## Insulin-stimulated phosphoproteome of mouse 3T3-L1 adipocytes treated with dexamethasone (rows 1–467 of 2807)

Differentiated mouse 3T3-L1 adipocytes were made insulin resistant by treatment with dexamethasone, a synthetic glucocorticoid that acts through the glucocorticoid receptor to reprogram gene expression. The cells were then stimulated with 100 nM insulin for 10 minutes. Their enriched phosphopeptides were compared with those of insulin-stimulated control adipocytes.

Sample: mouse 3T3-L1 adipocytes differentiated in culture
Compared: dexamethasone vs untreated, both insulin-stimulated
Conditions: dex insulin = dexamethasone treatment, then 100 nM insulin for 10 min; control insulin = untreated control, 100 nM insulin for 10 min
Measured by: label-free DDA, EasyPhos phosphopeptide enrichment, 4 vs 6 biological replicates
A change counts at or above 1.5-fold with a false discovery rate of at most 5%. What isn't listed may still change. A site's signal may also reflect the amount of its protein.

Of 16273 phosphorylation sites compared, 1249 were higher and 1558 lower in “dex insulin” than in “control insulin”.

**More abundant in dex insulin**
Irf2bp2 S446 [E9Q1P8]  1300x
Synm S1371 [Q70IV5]  70x
Map7d2 S699 [A2AG50]  39x
Map7d2 S248 [A2AG50]  36x
Hmox1 S14 [P14901]  33x
Reps1 S475 [O54916]  24x
Pnpla2 S430 [Q8BJ56]  20x
Synm S599 [Q70IV5]  18x
Stim1 T517 [P70302]  17x
Son S1979 [Q9QX47]  15x
Map7d2 S600 [A2AG50]  15x
Pgrmc1 T74 [O55022]  14x
Slc1a5 S518 [P51912]  14x
Glul S343 [P15105]  13x
Synm S1075 [Q70IV5]  13x
Mcmbp S298 [Q8R3C0]  13x
C1qbp S201 [O35658]  12x
Errfi1 S460 [Q99JZ7]  11x
Srrm2 S559 [Q8BTI8]  11x
Acad9 S478 [Q8JZN5]  11x
Cebpd S10 [Q00322]  11x
Stim1 S519 [P70302]  10x
Stim1 S257 [P70302]  10x
Errfi1 S72 [Q99JZ7]  10x
Synm S1044 [Q70IV5]  10x
Irs2 Y671 [P81122]  9.8x
Tns2 T1007 [Q8CGB6]  9.8x
Yap1 S367 [P46938]  9.6x
Irs2 Y734 [P81122]  9.6x
Synm S1087 [Q70IV5]  9.4x
Fundc2 S5 [Q9D6K8]  9.4x
Prdx6 T95 [O08709]  9.3x
Zbtb16 S307 [Q3UQ17]  9.1x
Prdx6 T93 [O08709]  9x
Atxn3 S273 [Q9CVD2]  8.7x
Aak1 T651 [Q3UHJ0]  8.4x
Tbc1d5 S546 [Q80XQ2]  8.3x
Stim1 S660 [P70302]  8.3x
Pphln1 S222 [Q8K2H1]  8.3x
Zbtb16 T282 [Q3UQ17]  8.3x
Lmnb2 S401 [P21619]  8.3x
Mtfr1l T41 [Q9CWE0]  8.2x
Irs2 Y814 [P81122]  8.1x
Synm S1502 [Q70IV5]  7.8x
Synm S780 [Q70IV5]  7.6x
Synm S778 [Q70IV5]  7.5x
Ndrg2 S350 [Q9QYG0]  7.4x
Tns1 S930 [E9Q0S6]  7.4x
Mtfr1l S38 [Q9CWE0]  7.4x
Cherp S837 [Q8CGZ0]  7.4x
Plcb4 S890 [Q91UZ1]  7.3x
Ndrg2 T348 [Q9QYG0]  7.2x
Osbpl9 S326 [A2A8Z1]  7.2x
Eps15 S798 [P42567]  7.2x
Dcun1d3 S13 [Q8K0V2]  7.1x
Osbpl9 S329 [A2A8Z1]  7x
Acacb S182 [E9Q4Z2]  7x
Mtor S1261 [Q9JLN9]  6.9x
Synm S1049 [Q70IV5]  6.9x
Sh3pxd2a S419 [O89032]  6.9x
Pdha1 T231 [P35486]  6.7x
F11r S285 [O88792]  6.7x
Foxo1 T464 [Q9R1E0]  6.6x
Tomm20 S135 [Q9DCC8]  6.6x
Eef2k S448 [O08796]  6.4x
Errfi1 S249 [Q99JZ7]  6.4x
Crybg1 T394 [A0A0G2JG52]  6.4x
Shroom1 S293 [Q5SX79]  6.3x
Vps26b S304 [Q8C0E2]  6.2x
Errfi1 S251 [Q99JZ7]  6.2x
Map7d2 Y247 [A2AG50]  6.2x
Slc9a1 S606 [Q61165]  6.1x
Tns1 Y753 [E9Q0S6]  6.1x
Vps35 S203 [Q9EQH3]  6.1x
Scara5 S18 [Q8K299]  6.1x
Cep170 S1260 [Q6A065]  5.9x
Pdha1 S293 [P35486]  5.9x
Pdha1 S300 [P35486]  5.8x
Marcks S26 [P26645]  5.8x
Glud1 S450 [P26443]  5.8x
Prdx6 S194 [O08709]  5.8x
Fcho2 T452 [Q3UQN2]  5.7x
Amotl1 T814 [Q9D4H4]  5.7x
Rbms2 T38 [Q8VC70]  5.7x
Arpp19 S104 [P56212]  5.7x
Slc9a6 T667 [A1L3P4]  5.7x
Ppp1r7 S45 and/or S48 [Q3UM45]  5.6x
Zbtb16 S256 [Q3UQ17]  5.6x
Hspb1 S86 [P14602]  5.5x
Lmna S398 [P48678]  5.5x
Shroom1 S188 [Q5SX79]  5.5x
Reps1 T481 [O54916]  5.4x
Acacb S185 [E9Q4Z2]  5.4x
Tle1 S284 [Q62440]  5.3x
Immt S128 [Q8CAQ8]  5.1x
Edc4 S796 [Q3UJB9]  5.1x
Srrm1 S791 [Q52KI8]  5.1x
Ndrg2 S353 [Q9QYG0]  5x
Cdkn1b S106 [P46414]  5x
Mcat S41 [Q8R3F5]  5x
Fdx1 S181 [P46656]  5x
Irf2bpl S69 [Q8K3X4]  4.9x
Amotl1 S728 [Q9D4H4]  4.9x
Pdap1 S176 [Q3UHX2]  4.8x
Dab2 S727 [P98078]  4.8x
Slk S777 [O54988]  4.8x
Pcnp S142 [Q6P8I4]  4.7x
Kat6a T1042 [Q8BZ21]  4.7x
Golga2 S123 [Q921M4]  4.7x
Rbms2 S33 [Q8VC70]  4.7x
Lmo7 S203 [E9PYF4]  4.7x
H1-4 T35 [P43274]  4.6x
Lpin1 S468 [Q91ZP3]  4.6x
Mtdh T456 [Q80WJ7]  4.6x
Fbxo31 T28 [Q3TQF0]  4.5x
Trip10 S298 [Q8CJ53]  4.5x
Lmo7 S699 [E9PYF4]  4.5x
Zfp36 S52 [P22893]  4.5x
Tns1 T877 [E9Q0S6]  4.5x
Mcmbp S167 [Q8R3C0]  4.4x
Tagln2 S163 [Q9WVA4]  4.4x
Niban2 S674 [Q8R1F1]  4.4x
Pgrmc2 S98 [Q80UU9]  4.4x
Vps13c S736 [Q8BX70]  4.4x
Zc3h13 S340 [E9Q784]  4.4x
Eps15l1 S671 [Q60902]  4.4x
Fcho2 S467 [Q3UQN2]  4.4x
Eva1b T72 [Q8K2Y3]  4.4x
Fosl2 S19 [P47930]  4.4x
Gprin3 S359 [Q8BWS5]  4.4x
Trak1 S202 [Q6PD31]  4.3x
Cavin1 S173 and/or S177 [O54724]  4.3x
Mtfr1l S100 [Q9CWE0]  4.3x
Mpp1 S110 [P70290]  4.3x
Tns1 S889 [E9Q0S6]  4.3x
Map4 S901 [P27546]  4.3x
Tsfm S269 [Q9CZR8]  4.3x
Fbxo31 S33 [Q3TQF0]  4.2x
Esyt2 S660 [Q3TZZ7]  4.2x
Cavin1 S171 [O54724]  4.2x
Arid3a S127 [Q62431]  4.2x
Brd9 S45 [Q3UQU0]  4.2x
Lmo7 T1448 [E9PYF4]  4.2x
Washc2 S401 [Q6PGL7]  4.2x
Irx2 S187 [P81066]  4.2x
Apbb2 S228 [Q9DBR4]  4.1x
Crtc2 S612 [Q3U182]  4.1x
Irf2bpl S641 [Q8K3X4]  4.1x
Arhgef5 S851 [E9Q7D5]  4.1x
Eva1c S364 [P58659]  4.1x
Tbc1d5 S565 and/or S568 [Q80XQ2]  4.1x
Golga3 S279 [P55937]  4.1x
Ndrg2 T330 [Q9QYG0]  4.1x
Gab2 S600 [Q9Z1S8]  4x
Lmo7 S654 [E9PYF4]  4x
Bckdha S339 [P50136]  4x
Dennd4c S1556 [A6H8H2]  4x
Serbp1 S243 [Q9CY58]  4x
Errfi1 T126 and/or T130 [Q99JZ7]  4x
Gab2 T388 [Q9Z1S8]  3.9x
Myadm T18 [O35682]  3.9x
Ahnak T5590 [E9Q616]  3.9x
Abi1 S222 [Q8CBW3]  3.9x
Baiap2 S367 [Q8BKX1]  3.9x
Ifngr1 T302 [P15261]  3.9x
Ndrg2 S346 [Q9QYG0]  3.9x
Mocs1 S64 [Q5RKZ7]  3.8x
Bltp3a S753 [B2KF50]  3.8x
C2cd2l T624 [Q80X80]  3.8x
Shroom1 S133 [Q5SX79]  3.8x
Hspd1 S488 [P63038]  3.8x
Itsn1 S623 [Q9Z0R4]  3.8x
Wnk4 S128 [Q80UE6]  3.8x
Snta1 S194 [Q61234]  3.7x
Irf2bpl S526 [Q8K3X4]  3.7x
Lmna T394 [P48678]  3.7x
Foxo1 S467 [Q9R1E0]  3.7x
Kctd15 S35 [Q8K0E1]  3.7x
Rnf169 S279 [E9Q7F2]  3.7x
Tcf12 S83 [Q61286]  3.7x
Aff1 S132 [O88573]  3.7x
H1-4 S36 [P43274]  3.6x
Cav1 Y25 [P49817]  3.6x
Niban2 S686 [Q8R1F1]  3.6x
Esyt2 S661 [Q3TZZ7]  3.6x
Cobll1 S896 [Q3UMF0]  3.6x
Brwd1 T1853 [Q921C3]  3.6x
Irf2bpl S313 [Q8K3X4]  3.6x
Srsf6 S310 [Q3TWW8]  3.6x
Amotl1 S816 [Q9D4H4]  3.6x
Clip1 S309 [Q922J3]  3.6x
Mdm1 S124 [Q9D067]  3.6x
Tns1 S545 [E9Q0S6]  3.6x
Nolc1 S689 [E9Q5C9]  3.6x
Ppdpf Y35 [Q9CR37]  3.6x
Insr S1337 [P15208]  3.5x
Pdha1 Y289 [P35486]  3.5x
Irf2bpl S315 [Q8K3X4]  3.5x
Kctd15 S38 [Q8K0E1]  3.5x
Stim1 S512 [P70302]  3.5x
Mdm1 S127 [Q9D067]  3.5x
Itga6 Y1047 [Q61739]  3.5x
Rmdn3 S50 [Q3UJU9]  3.5x
Vapa S214 [Q9WV55]  3.5x
Arid5b S1002 [Q8BM75]  3.5x
Acacb S1332 [E9Q4Z2]  3.5x
Cobll1 S300 [Q3UMF0]  3.5x
Sec16a S1323 [E9QAT4]  3.5x
Tpr T2214 [F6ZDS4]  3.5x
Tcp11l2 S46 [Q8K1H7]  3.5x
Amotl1 S918 [Q9D4H4]  3.5x
Lmo7 S194 [E9PYF4]  3.5x
Esyt2 S663 [Q3TZZ7]  3.5x
Crybg1 S489 [A0A0G2JG52]  3.4x
Ppdpf S81 [Q9CR37]  3.4x
Sufu S349 [Q9Z0P7]  3.4x
Phrf1 S919 [A6H619]  3.4x
Epn2 T465 [Q8CHU3]  3.4x
Ostm1 S326 [Q8BGT0]  3.4x
Aak1 S635 [Q3UHJ0]  3.4x
Prpf31 T455 [Q8CCF0]  3.4x
Sash1 S503 [P59808]  3.4x
Zfp36 S85 [P22893]  3.4x
Lmo7 S652 [E9PYF4]  3.4x
Cdk18 S66 [Q04899]  3.4x
Sorbs1 T51 [Q62417]  3.4x
Mast2 S1206 [Q60592]  3.3x
Shroom1 S103 [Q5SX79]  3.3x
Dop1a S1261 [Q8BL99]  3.3x
Foxo1 S284 [Q9R1E0]  3.3x
Mef2a S470 [Q60929]  3.3x
Atf7 T51 [Q8R0S1]  3.3x
Golga3 T278 [P55937]  3.3x

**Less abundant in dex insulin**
Thrap3 S743 [Q569Z6]  580x
Prkd2 S200 [Q8BZ03]  97x
Arhgef40 S1489 [Q3UPH7]  77x
Sparcl1 S170 [P70663]  76x
Adrb3 S383 [P25962]  54x
Adrb3 S247 [P25962]  35x
Nos3 S46 [P70313]  35x
Rtp4 S179 and/or S181 [Q9ER80]  30x
Afap1 S284 [Q80YS6]  28x
Srrm2 S1458 [Q8BTI8]  25x
Srrm2 S1455 [Q8BTI8]  24x
Srrm2 S1453 [Q8BTI8]  24x
Zc3h18 S838 [Q0P678]  20x
Dock11 S1267 [A2AF47]  19x
Lrpap1 S53 [P55302]  17x
Afap1 T687 [Q80YS6]  17x
Znrd2 S104 [P56873]  16x
Zdhhc5 S307 [Q8VDZ4]  16x
Pnpla6 T1327 [Q3TRM4]  15x
Ahnak S334 [E9Q616]  14x
Enox1 S403 [Q8BHR2]  14x
Lmna S406 [P48678]  14x
Nucb2 S89 [P81117]  13x
Synpo S218 [Q8CC35]  13x
Akap12 S270 [Q9WTQ5]  13x
Nifk S304 [Q91VE6]  13x
Tenm4 T188 [Q3UHK6]  12x
Akap12 T272 [Q9WTQ5]  12x
Tenm4 T178 [Q3UHK6]  12x
Trarg1 S41 [Q8C838]  12x
Wfs1 S3 and/or T5 [P56695]  11x
Mia3 S362 [Q8BI84]  11x
Sparcl1 S78 [P70663]  11x
Dmxl1 Y1252 [Q6PNC0]  11x
Hcar2 S323 [Q9EP66]  10x
Dmtn S85 [Q9WV69]  10x
Limch1 S231 [Q3UH68]  10x
Stk39 S382 [Q9Z1W9]  10x
Dock11 T1352 [A2AF47]  10x
Maged2 T121 [Q9ER67]  10x
Col1a1 S1236 [P11087]  9.7x
Maged1 Y161 [Q9QYH6]  9.7x
Ankrd50 T181 and/or S189 [A6H6J9]  9.7x
Col16a1 S260 [Q8BLX7]  9.6x
Phldb2 S346 [Q8K1N2]  9.6x
Mcfd2 S105 [Q8K5B2]  9.5x
Hmgn3 T91 [Q9DCB1]  9.1x
Sp100 T316 [O35892]  9.1x
Akap12 T538 [Q9WTQ5]  9x
Fyco1 S1302 [Q8VDC1]  8.9x
Triobp S596 [Q99KW3]  8.9x
Cdc42bpa S1651 [Q3UU96]  8.5x
Pcdh7 S1011 [A0A0A6YY83]  8.4x
Pikfyve S1543 [Q9Z1T6]  8.3x
Lsp1 S243 [P19973]  7.9x
Hic1 Y329 [Q9R1Y5]  7.8x
Synpo S227 and/or S230 [Q8CC35]  7.8x
Eeig1 S252 [Q78T81]  7.7x
Ppfibp1 S967 [Q8C8U0]  7.7x
Marcks S125 [P26645]  7.4x
Spry4 S126 [Q9WTP2]  7.3x
Edc4 S583 [Q3UJB9]  7.2x
Tiam1 T361 [Q60610]  7.1x
Hivep2 S946 [Q3UHF7]  7x
Fam83h S918 [Q148V8]  6.8x
Irs1 S416 [P35569]  6.8x
Tenm4 S199 [Q3UHK6]  6.8x
Hcar2 T324 [Q9EP66]  6.8x
Ccnl1 S335 [Q52KE7]  6.7x
Pck1 S19 [Q9Z2V4]  6.7x
Marcks S127 [P26645]  6.7x
Glcci1 T333 [Q8K3I9]  6.7x
Pla2g4a S437 [P47713]  6.6x
Hivep2 S565 [Q3UHF7]  6.6x
Akap12 Y533 [Q9WTQ5]  6.6x
Ccdc51 S280 [Q3URS9]  6.5x
Marcks T143 [P26645]  6.5x
Marcks T181 [P26645]  6.4x
Vps26a S315 [P40336]  6.4x
Ralgapa2 S465 [A3KGS3]  6.3x
Add3 S461 [Q9QYB5]  6.2x
Map1a T504 [Q9QYR6]  6.2x
Ganc S822 [Q8BVW0]  6.1x
Hcar2 S325 [Q9EP66]  6.1x
Limch1 T215 [Q3UH68]  6x
Mia3 S820 [Q8BI84]  6x
Tnk2 T584 [O54967]  6x
Cdc42bpa S1659 [Q3UU96]  5.9x
Rai14 S399 [Q9EP71]  5.8x
Gbf1 S1300 [Q6DFZ1]  5.8x
Rb1cc1 S628 [Q9ESK9]  5.8x
Map1a S2243 [Q9QYR6]  5.8x
Fam13c S406 [Q9DBR2]  5.8x
Ccdc80 T515 [Q8R2G6]  5.7x
Nucks1 S75 [Q80XU3]  5.7x
Asap1 S9 [Q9QWY8]  5.7x
Marcks S138 [P26645]  5.7x
Ehbp1l1 S245 [Q99MS7]  5.6x
Limch1 S217 [Q3UH68]  5.6x
Arhgap35 T1112 [Q91YM2]  5.6x
Akt2 S126 [Q60823]  5.6x
Znf608 S963 [Q56A10]  5.5x
Marcks S46 [P26645]  5.5x
Slc36a2 S9 [Q8BHK3]  5.5x
Ahnak S4318 [E9Q616]  5.3x
Spag9 S109 [Q58A65]  5.2x
Stx16 S34 [Q8BVI5]  5.2x
Ccdc125 S56 [Q5U465]  5.1x
Afap1 S666 [Q80YS6]  5.1x
Pcdh18 S778 [Q8VHR0]  5.1x
Maged2 S194 [Q9ER67]  5.1x
Hspa12b S25 and/or S29 [Q9CZJ2]  5.1x
Sipa1l1 T1636 [Q8C0T5]  5.1x
Cald1 T146 [E9QA15]  5.1x
Pcdhgc3 S769 [Q91XX1]  5.1x
Lsp1 S180 [P19973]  5x
Pip4p2 S18 [Q9CZX7]  5x
Map1a S1159 [Q9QYR6]  5x
Xpo6 S211 [Q924Z6]  5x
Synpo S211 [Q8CC35]  5x
Hivep2 S2413 [Q3UHF7]  5x
Aup1 S290 [P70295]  4.9x
Ablim1 S216 [Q8K4G5]  4.9x
Hspa12b S276 [Q9CZJ2]  4.9x
Hspa12b T42 [Q9CZJ2]  4.9x
Hspa12b S46 [Q9CZJ2]  4.9x
Slc4a4 T249 [O88343]  4.8x
Map1a T1162 [Q9QYR6]  4.8x
Znf423 T1155 [Q80TS5]  4.8x
Arhgef10 S1207 [Q8C033]  4.8x
Gpat3 S432 [Q8C0N2]  4.8x
Limch1 S973 [Q3UH68]  4.8x
Htt S623 [P42859]  4.8x
Pikfyve S1548 [Q9Z1T6]  4.7x
Ncam1 S890 [P13595]  4.7x
Ahnak S5632 [E9Q616]  4.7x
Hivep2 S811 [Q3UHF7]  4.7x
Hivep2 S169 [Q3UHF7]  4.7x
Marcks T79 [P26645]  4.7x
Pabir2 S23 [Q6NZE7]  4.7x
Ctps2 S571 [P70303]  4.6x
Zscan21 S296 [Q07231]  4.6x
Trarg1 S63 [Q8C838]  4.6x
Cdc42bpa S1658 [Q3UU96]  4.6x
Palld S1394 [Q9ET54]  4.6x
Lbr S69 [Q3U9G9]  4.6x
Lipe S512 [P54310]  4.6x
Lpar1 T351 [P61793]  4.5x
Afap1l2 S213 [Q5DTU0]  4.5x
Lpar1 S347 [P61793]  4.5x
Arhgef10 S1210 [Q8C033]  4.5x
Smoc1 S310 [Q8BLY1]  4.5x
Rgl3 S568 and/or S572 [Q3UYI5]  4.5x
Dpysl3 T509 [Q62188]  4.5x
Lpar1 S346 [P61793]  4.5x
Map4k4 S649 [P97820]  4.5x
Szt2 S717 [A2A9C3]  4.4x
Tenm4 S196 [Q3UHK6]  4.4x
Arhgap29 S554 [Q8CGF1]  4.4x
Spp1 S228 [P10923]  4.4x
Ppp1r3d S58 [A2AJW4]  4.4x
Ppp1r3d S54 [A2AJW4]  4.4x
Spp1 S234 [P10923]  4.4x
Tmem131 S1338 [O70472]  4.4x
Cep250 T2304 [Q60952]  4.4x
Znf467 T346 [Q8JZL0]  4.4x
Spp1 S231 [P10923]  4.4x
Synpo T215 [Q8CC35]  4.3x
Cnpy4 S64 [Q8BQ47]  4.3x
Slc35f6 T366 [Q8VE96]  4.3x
Arhgap31 S850 [A6X8Z5]  4.3x
Ttyh2 S519 [Q3TH73]  4.3x
Dpysl3 T514 and/or S518 [Q62188]  4.3x
Zfp619 S313 [G3X9T2]  4.3x
Heatr6 S645 [Q6P1G0]  4.3x
Cped1 S561 [B2RX70]  4.3x
Marcks S27 [P26645]  4.3x
Cx3cl1 S262 [O35188]  4.2x
Cdc42bpa S1656 [Q3UU96]  4.2x
Prickle2 S696 [Q80Y24]  4.2x
Ttc28 S2370 [Q80XJ3]  4.2x
Ulk1 S760 [O70405]  4.2x
Wdr44 S584 [Q6NVE8]  4.2x
Ttyh2 Y509 [Q3TH73]  4.2x
Steap3 S17 [Q8CI59]  4.2x
Srpk2 T485 [O54781]  4.2x
Pikfyve S299 [Q9Z1T6]  4.2x
Lamb1 Y1671 [P02469]  4.1x
Ap3d1 S825 [O54774]  4.1x
Synpo S118 [Q8CC35]  4.1x
Tmem131 S1337 [O70472]  4.1x
Pogz S329 [Q8BZH4]  4.1x
Mtss2 S270 [Q6P9S0]  4.1x
Ttyh2 Y517 [Q3TH73]  4.1x
Kif13b Y1450 [A0A286YCV9]  4.1x
Lyst S2560 [P97412]  4.1x
Triobp S591 [Q99KW3]  4.1x
Dtx2 Y214 [Q8R3P2]  4.1x
Flnb S1505 [Q80X90]  4.1x
Spp1 S283 [P10923]  4x
Nucks1 S73 [Q80XU3]  4x
Rnf11 S21 [Q9QYK7]  4x
Kif7 S903 [B7ZNG0]  4x
Maged2 S191 [Q9ER67]  4x
Znf467 S348 [Q8JZL0]  4x
Pitpnm2 S880 [Q6ZPQ6]  4x
Map1a S1772 [Q9QYR6]  4x
Ercc4 S520 [Q9QZD4]  3.9x
Fbln2 S386 [P37889]  3.9x
Ercc4 T519 [Q9QZD4]  3.9x
Dmtn S28 [Q9WV69]  3.9x
Palld S901 [Q9ET54]  3.9x
Trarg1 S43 [Q8C838]  3.9x
Adipor2 T14 [Q8BQS5]  3.9x
Nutf2 S79 [P61971]  3.9x
Dpysl3 S522 [Q62188]  3.9x
Spp1 S61 and/or S62 [P10923]  3.8x
Sparcl1 S70 [P70663]  3.8x
Heg1 S401 [E9Q7X6]  3.8x
Dis3 T947 [Q9CSH3]  3.8x
Lamb1 S1666 [P02469]  3.8x
Anxa2 S12 [P07356]  3.8x
Sec62 S117 [Q8BU14]  3.8x
Dbn1 S142 [Q9QXS6]  3.8x
Dock4 S1759 [P59764]  3.8x
Tbc1d4 S758 [Q8BYJ6]  3.8x
Znf423 S616 [Q80TS5]  3.8x
Ifi202 S37 [Q9R002]  3.8x
Numa1 T1976 [E9Q7G0]  3.8x
Rnf213 S278 [E9Q555]  3.8x
Frat1 S252 [P70339]  3.8x
Cmtm4 T208 [Q8CJ61]  3.8x
Phldb2 T400 [Q8K1N2]  3.7x
Hivep2 S620 [Q3UHF7]  3.7x

Sites on classic glucocorticoid-induced proteins are higher, such as glutamine synthetase (Glul S343), Cebpd S10 and Errfi1 S72 and S460. Because dexamethasone changes the levels of many proteins, some of these site changes may reflect protein amount rather than phosphorylation stoichiometry. Beta-3 adrenergic receptor sites S383 and S247 are among the strongest decreases.